# IleRS-m, isoleucine--tRNA ligase, Drosophila melanogaster

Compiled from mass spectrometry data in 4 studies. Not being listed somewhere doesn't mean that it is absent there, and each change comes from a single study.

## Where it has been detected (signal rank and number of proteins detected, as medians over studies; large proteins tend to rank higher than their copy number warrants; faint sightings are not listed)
- prepupa — no. 1500 of 6900 (1 study)
- larva — no. 1300 of 5000 (1 study)
- flight muscle — no. 1300 of 2200 (1 study)
- S2R+ cells — no. 2000 of 4200 (1 study)

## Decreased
- Fl(2)d knockdown vs lacZ control knockdown, in Drosophila S2R+ cells: 1.6x (n=4)

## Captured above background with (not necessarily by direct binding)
- formaldehyde crosslinked vs non-crosslinked, in oligo-dT polyA+ RNA pull-downs from Drosophila S2 cells: 7x (n=3)